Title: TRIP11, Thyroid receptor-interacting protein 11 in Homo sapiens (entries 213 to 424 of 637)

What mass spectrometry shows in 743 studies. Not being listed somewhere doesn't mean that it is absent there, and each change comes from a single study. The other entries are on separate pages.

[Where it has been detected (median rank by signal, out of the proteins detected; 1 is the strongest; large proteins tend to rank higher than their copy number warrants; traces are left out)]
• articular chondrocytes [no. 2300 of 7200 (1 study)]
• breast cell lines [no. 1300 of 2300 (1 study)]
• OECM-1 cells [no. 2200 of 6700 (1 study)]
• SH-SY5Y cells [no. 2400 of 8000 (10 studies, middle half 1300 to 3600)]
• MCF10A cells [no. 2300 of 7200 (5 studies, 590 to 2900)]
• U1 cells (Homo sapiens with Human immunodeficiency virus 1) [no. 2200 of 6400 (1 study)]
• SK-HEP-1 cells [no. 1700 of 3600 (1 study)]
• astrocytes (Homo sapiens with Human immunodeficiency virus 1 with Severe acute respiratory syndrome coronavirus 2) [no. 2100 of 5600 (1 study)]
• bone marrow stromal stem cells [no. 1700 of 3700 (1 study)]
• myoblasts (Homo sapiens with Zika virus) [no. 1600 of 3300 (1 study)]
• hepatic progenitor cells [no. 1600 of 3400 (1 study)]
• HPAF-II cells [no. 1600 of 3400 (2 studies, 1100 to 2200)]
• A549 cells (Homo sapiens with Severe acute respiratory syndrome coronavirus 2) [no. 2200 of 6000 (2 studies, 1600 to 2800)]
• hTERT-BJ-5ta fibroblasts [no. 1400 of 2300 (1 study)]
• epithelial cells [no. 1500 of 2900 (1 study)]
• esophagus [no. 2200 of 5800 (3 studies, 1700 to 3900)]
• liver sinusoidal endothelial cells [no. 2300 of 6800 (1 study)]
• A549 cells (Homo sapiens with Human adenovirus C serotype 5) [no. 2100 of 5600 (1 study)]
• U2OS cells [no. 2300 of 6700 (11 studies, middle half 2100 to 3500)]
• myoblasts [no. 1700 of 3400 (1 study)]
• RERF-LC-KJ cells [no. 1600 of 3300 (1 study)]
• VM-Cub-1 cells [no. 1400 of 2400 (1 study)]
• Capan-2 cells [no. 2000 of 4900 (1 study)]
• astrocytes (Homo sapiens with Severe acute respiratory syndrome coronavirus 2) [no. 2200 of 5600 (1 study)]
• MOLM-13 cells [no. 2500 of 7600 (2 studies, 2300 to 2700)]
• meibomian gland carcinoma cells [no. 1800 of 3800 (1 study)]
• lung [no. 2500 of 7300 (4 studies, 2000 to 3900)]
• kidney cortex [no. 2300 of 6200 (1 study)]
• CaOV3 cells [no. 2100 of 5000 (1 study)]
• UPMD2 cells [no. 1700 of 3200 (1 study)]
• keratinocytes [no. 2000 of 4600 (2 studies, 1900 to 2100)]
• synovial fibroblasts [no. 2300 of 6000 (1 study)]
• BJ fibroblasts [no. 1500 of 2500 (1 study)]
• metastatic pancreatic ductal adenocarcinoma tumor [no. 2500 of 7000 (1 study)]
• adrenal gland [no. 2500 of 6900 (2 studies, 1400 to 3600)]
• differentiated neural progenitor cells [no. 2300 of 5900 (1 study)]
• NCI-H660 cells [no. 2900 of 9500 (1 study)]
• A549 cells [no. 2500 of 7200 (19 studies, middle half 1400 to 3000)]
• A549 cells (Homo sapiens with Influenza A virus) [no. 2500 of 7100 (4 studies, 950 to 3300)]
• coronary artery smooth muscle cells [no. 1800 of 3600 (2 studies, 1600 to 2000)]
• dermal fibroblasts [no. 2200 of 5300 (8 studies, middle half 1900 to 2900)]
• prostate cancer cells [no. 2500 of 7100 (3 studies, 210 to 3300)]
• monocyte-derived macrophages [no. 2300 of 5800 (4 studies, 940 to 3300)]
• VL-17A cells [no. 2400 of 6100 (1 study)]
• SW480 and SW620 cells [no. 1800 of 3700 (1 study)]
• NIH:OVCAR-3 cells [no. 2100 of 4900 (1 study)]
• bronchial epithelial cells [no. 2200 of 5500 (1 study)]
• HAP1 cells [no. 2600 of 7100 (9 studies, middle half 2000 to 3900)]
• cholangiocytes [no. 2600 of 7500 (1 study)]
• RT-112 cells [no. 1600 of 2600 (1 study)]
• DKFZ-BT40 cells [no. 2300 of 5600 (1 study)]
• bronchial epithelial cells (Homo sapiens with Severe acute respiratory syndrome coronavirus 2) [no. 2300 of 5400 (1 study)]
• CHME3 cells [no. 1900 of 3800 (1 study)]
• nasal mucosa [no. 2000 of 4000 (1 study)]
• U937 cells [no. 2300 of 5400 (6 studies, 570 to 3400)]
• A549 cells (Homo sapiens with Influenza B virus) [no. 2300 of 5300 (1 study)]
• HEL92.1.7 cells [no. 2400 of 5800 (1 study)]
• HPNE cells [no. 2200 of 4900 (1 study)]
• exocrine pancreas [no. 2400 of 5800 (2 studies, 2000 to 2800)]
• bronchial epithelial cells (Homo sapiens with Severe acute respiratory syndrome-related coronavirus) [no. 2300 of 5400 (1 study)]
• dermal lymphatic endothelial cells [no. 2200 of 4600 (1 study)]
• UT-7 cells [no. 2400 of 5900 (1 study)]
• blood neutrophils [no. 2300 of 5000 (1 study)]
• LX-2 cells [no. 2700 of 7300 (2 studies, 2400 to 3100)]
• pancreatic tumor epithelium [no. 1800 of 3200 (1 study)]
• MIA PaCa-2 cells [no. 2500 of 6100 (8 studies, middle half 860 to 2900)]
• prefrontal cortex [no. 3000 of 8500 (1 study)]
• VCaP cells [no. 2600 of 6300 (2 studies, 2000 to 3200)]
• HMC3 cells [no. 2900 of 8100 (2 studies, 2700 to 3100)]
• hCMEC/D3 cells [no. 2400 of 5500 (2 studies, 1200 to 3600)]
• BeWo b30 cells [no. 2100 of 4000 (1 study)]
• Mono-Mac-6 cells [no. 2500 of 6000 (1 study)]
• prostate tumor orthograft (Homo sapiens with Mus musculus) [no. 1800 of 3000 (1 study)]
• U251 cells [no. 2400 of 5400 (3 studies, 2400 to 3600)]
• KGN cells [no. 2100 of 4100 (3 studies, 1800 to 3100)]
• HFF-1 cells (Homo sapiens with Monkeypox virus) [no. 1800 of 3000 (1 study)]
• OV81.2 cells [no. 2800 of 7200 (1 study)]
• melanoma [no. 2800 of 7400 (2 studies, 2400 to 3200)]
• HEK293T cells [no. 2800 of 7000 (23 studies, middle half 2100 to 3500)]
• ME-1 cells [no. 2500 of 5800 (1 study)]
• bone marrow mesenchymal stromal cells [no. 2300 of 4800 (2 studies, 1900 to 2700)]
• SQ20B cells [no. 1900 of 3200 (1 study)]
• iPSC-derived midbrain progenitor cells [no. 2700 of 6700 (1 study)]
• SK-OV-3 cells [no. 2200 of 4400 (4 studies, 1300 to 2600)]
• lymphoma cell lines [no. 3200 of 9100 (1 study)]
• JSQ-3 cells [no. 1900 of 3300 (1 study)]
• Huh7 cells (Homo sapiens with MERS coronavirus) [no. 2800 of 6900 (1 study)]
• SW480 cells [no. 2800 of 6900 (7 studies, 980 to 3800)]
• 22Rv1 cells [no. 2400 of 5100 (4 studies, 910 to 3200)]
• white matter [no. 2800 of 6900 (1 study)]
• C3A cells [no. 2000 of 3400 (1 study)]
• HCT116 cells [no. 2800 of 6700 (18 studies, middle half 1800 to 3200)]
• MFM223 and MDA-MB-231 cells [no. 2800 of 6900 (1 study)]
• GAMG cells [no. 2800 of 7000 (2 studies, 2700 to 2900)]
• RS4;11 cells [no. 2600 of 5800 (1 study)]
• PANC-1 cells [no. 2900 of 7200 (4 studies, 730 to 3000)]
• Tig120 fibroblasts [no. 2000 of 3500 (1 study)]
• 293T cells [no. 3000 of 7600 (1 study)]
• Huh7 cells [no. 3000 of 7600 (7 studies, 2400 to 4900)]
• Huh7 cells (Homo sapiens with SARS coronavirus) [no. 2700 of 6500 (1 study)]
• KG-1 cells [no. 2700 of 6000 (1 study)]
• iPSC-derived astrocytes [no. 2800 of 6800 (3 studies, 2300 to 4500)]
• gingival fibroblasts (Homo sapiens with Human alphaherpesvirus 1) [no. 2500 of 5200 (1 study)]
• colon mucosa [no. 2300 of 4600 (2 studies, 2100 to 2500)]
• Caco-2 cells [no. 2900 of 7100 (2 studies, 1800 to 4000)]
• mammary epithelial and breast cancer cell lines [no. 2300 of 4300 (1 study)]
• 293T cells (Homo sapiens with Severe acute respiratory syndrome coronavirus 2) [no. 3000 of 7600 (1 study)]
• SaOS-2 cells [no. 2900 of 7000 (1 study)]
• granulosa cells [no. 2400 of 4600 (3 studies, 1500 to 3100)]
• Huh1 cells [no. 2700 of 5900 (2 studies, 1200 to 4100)]
• BxPC-3 cells [no. 2000 of 3400 (2 studies)]
• PL-21 cells [no. 2600 of 5700 (1 study)]
• right atrium [no. 2500 of 5200 (2 studies, 2000 to 3100)]
• induced hepatocytes [no. 2700 of 5900 (1 study)]
• Jurkat cells [no. 3000 of 7500 (9 studies, middle half 2800 to 4400)]
• HLE-B3 cells [no. 2400 of 4600 (1 study)]
• colon organoids [no. 2600 of 5400 (2 studies, 1400 to 3800)]
• HepG2 cells [no. 2900 of 6700 (17 studies, middle half 2400 to 3800)]
• ML-2 cells [no. 2700 of 5800 (1 study)]
• Flp-In T-REx 293 cells [no. 3200 of 8300 (1 study)]
• A375 cells [no. 2800 of 6200 (9 studies, middle half 2200 to 3600)]
• BLM cells [no. 3100 of 7700 (1 study)]
• SCC-25 cells [no. 2000 of 3300 (1 study)]
• hepatocytes [no. 2600 of 5200 (2 studies, 2300 to 2800)]
• choroid plexus organoids [no. 2800 of 6300 (1 study)]
• urothelial tumor cells [no. 2200 of 3700 (1 study)]
• ovarian tumor [no. 3100 of 7300 (3 studies, 2900 to 4000)]
• N/TERT keratinocytes [no. 2500 of 4700 (1 study)]
• MDA-MB-415 cells [no. 2300 of 4000 (1 study)]
• SD-1 cells [no. 2700 of 5700 (1 study)]
• low-grade serous ovarian cancer cells [no. 2100 of 3400 (1 study)]
• SCC61 cells [no. 2100 of 3300 (1 study)]
• urothelial tumoroids [no. 2200 of 3800 (1 study)]
• SET-2 cells [no. 2800 of 5900 (1 study)]
• H441 cells [no. 3100 of 7600 (3 studies, 390 to 3300)]
• trophoblast stem cells [no. 2600 of 5200 (2 studies, 1300 to 3900)]
• AMO-1 cells [no. 2600 of 5300 (1 study)]
• adipose-derived stem cells [no. 2000 of 3100 (1 study)]
• kidney [no. 2400 of 4200 (2 studies, 1300 to 3500)]
• SW1463 cells [no. 3400 of 8600 (1 study)]
• iPSC-derived macrophages [no. 3500 of 9100 (1 study)]
• Huh7 cells (Homo sapiens with Severe acute respiratory syndrome coronavirus 2) [no. 2800 of 5900 (2 studies)]
• H1975 cells [no. 2000 of 3000 (1 study)]
• OCI-AML5 cells [no. 2800 of 5900 (1 study)]
• brain microvascular endothelial cells [no. 2700 of 5300 (3 studies, 1500 to 3600)]
• Purkinje cells [no. 2100 of 3400 (1 study)]
• macrophages [no. 2300 of 3900 (1 study)]
• A549-ACE2 cells (Homo sapiens with Severe acute respiratory syndrome-related coronavirus) [no. 2800 of 5700 (1 study)]
• EA.hy926 cells [no. 3300 of 7900 (2 studies, 3000 to 3600)]
• H1299 cells [no. 3200 of 7500 (2 studies, 2900 to 3500)]
• ES-2 cells [no. 2600 of 4800 (1 study)]
• platelets [no. 2100 of 3100 (1 study)]
• OCI-AML2 cells [no. 2900 of 6100 (1 study)]
• MelJuSo cells [no. 3000 of 6700 (1 study)]
• kidney organoids [no. 2200 of 3400 (1 study)]
• THP-1 macrophages [no. 2700 of 5200 (6 studies, 200 to 3900)]
• A375R cells [no. 2800 of 5600 (1 study)]
• AC16 cells (Homo sapiens with Severe acute respiratory syndrome coronavirus 2) [no. 2500 of 4400 (1 study)]
• HSMM-C3 cells [no. 2400 of 4100 (1 study)]
• A431/CCKBR cells [no. 2200 of 3500 (1 study)]
• WaGa cells (Homo sapiens with Merkel cell polyomavirus) [no. 2400 of 4200 (1 study)]
• colon goblet cells [no. 3100 of 6800 (1 study)]
• DKFZ-BT66 cells [no. 2900 of 5700 (1 study)]
• HL-60 cells [no. 2800 of 5500 (2 studies, 1900 to 3700)]
• skeletal muscle myotubes [no. 2300 of 3600 (1 study)]
• HCC1937 cells [no. 2400 of 4100 (1 study)]
• MV4-11 cells [no. 3100 of 6700 (5 studies, 1700 to 4200)]
• Kasumi-1 cells [no. 2600 of 4500 (3 studies, 1300 to 2900)]
• UM-UC-3 cells [no. 2800 of 5200 (1 study)]
• iPSC-derived microglia [no. 3200 of 6700 (2 studies, 2000 to 4300)]
• trophectoderm-like cells [no. 3600 of 8600 (1 study)]
• induced pluripotent stem cells [no. 3400 of 7700 (12 studies, middle half 2600 to 3900)]
• EGI-1 cells [no. 3000 of 5800 (1 study)]
• prostate cancer organoids [no. 3300 of 7100 (1 study)]
• pancreatic cancer cells [no. 3300 of 7000 (2 studies, 2400 to 4100)]
• skin fibroblasts [no. 2600 of 4300 (4 studies, 1400 to 2700)]
• LPS141 cells [no. 3200 of 6600 (1 study)]
• lung tumor [no. 3000 of 5800 (2 studies, 1900 to 4100)]
• colorectal tumor [no. 3500 of 8000 (2 studies, 3500 to 3600)]
• KURAMOCHI cells [no. 2800 of 5100 (1 study)]
• HEK293 cells [no. 3300 of 7100 (27 studies, middle half 2800 to 4000)]
• THP-1 cells [no. 3000 of 5900 (7 studies, 1800 to 3400)]
• K562 cells [no. 3100 of 6200 (15 studies, middle half 2000 to 3700)]
• OCI-AML3 cells [no. 2500 of 4100 (3 studies, 1300 to 2700)]
• HGEK-16 gingival keratinocytes (Homo sapiens with Aggregatibacter actinomycetemcomitans) [no. 2300 of 3300 (1 study)]
• colorectal adenoma [no. 3200 of 6300 (2 studies, 3000 to 3300)]
• endothelial cells [no. 2600 of 4300 (1 study)]
• iPSC-derived endothelial cells [no. 3300 of 6700 (1 study)]
• ovarian carcinoma [no. 2700 of 4400 (1 study)]
• SEM cells [no. 3600 of 8100 (1 study)]
• DAOY cells [no. 3100 of 5900 (2 studies, 3000 to 3200)]
• kidney tubules [no. 2800 of 5000 (1 study)]
• AML cells [no. 3100 of 6000 (3 studies, 1800 to 4300)]
• CD4+ T cells [no. 3500 of 7700 (2 studies, 2500 to 4600)]
• JHOC-5 cells [no. 3300 of 6900 (2 studies, 2800 to 3900)]
• HGEK-16 gingival keratinocytes (Homo sapiens with Aggregatibacter aphrophilus with Aggregatibacter actinomycetemcomitans) [no. 2300 of 3300 (1 study)]
• SK-N-BE(2) cells [no. 3300 of 6800 (2 studies, 2000 to 4600)]
• DU145 cells [no. 3200 of 6200 (2 studies)]
• cerebral organoids [no. 3400 of 6800 (4 studies, 800 to 4500)]
• SCC13 cells [no. 2700 of 4400 (1 study)]
• EOL-1 cells [no. 3100 of 5900 (1 study)]
• stem cell-derived cerebral organoids [no. 3000 of 5600 (1 study)]
• LP-1 cells [no. 3700 of 8100 (1 study)]
• carotid atherosclerotic plaque [no. 2700 of 4400 (1 study)]
• enteroids [no. 3300 of 6300 (1 study)]
• LNCaP cells [no. 3200 of 6100 (6 studies, 1200 to 4100)]
• OVSAHO cells [no. 2900 of 5000 (1 study)]
• hESC-derived organoids [no. 3500 of 7200 (1 study)]
• HEK293T cells (Homo sapiens with Severe acute respiratory syndrome coronavirus 2) [no. 3000 of 5200 (1 study)]
• BT40 cells [no. 2800 of 4600 (1 study)]
• intestinal epithelial cell monolayers [no. 3100 of 5500 (1 study)]
• PLB-985 cells [no. 3200 of 5900 (1 study)]